## Danio rerio pold1 – DNA polymerase [Q2KNE0]

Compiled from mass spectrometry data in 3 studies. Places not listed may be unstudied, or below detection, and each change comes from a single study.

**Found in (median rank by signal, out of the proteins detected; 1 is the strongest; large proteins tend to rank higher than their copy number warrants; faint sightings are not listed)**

* sperm	rank 740 of 4700 (1 study)
* PAC2 cells	rank 2800 of 6400 (1 study)
* larval trunk	rank 3400 of 6800 (1 study)

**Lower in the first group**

* day 14 (stationary phase) vs day 8 (exponential phase) — zebrafish PAC2 embryonic cell line cultured cells — 1.8× (n=4)
* day 28 (late stationary phase) vs day 4 (early exponential phase) — zebrafish PAC2 embryonic cell line cultured cells — 3.5× (n=3)
* day 18 (early stationary phase) vs day 7 (mid-exponential phase) — zebrafish PAC2 embryonic cell line cultured cells — 2.9× (n=3)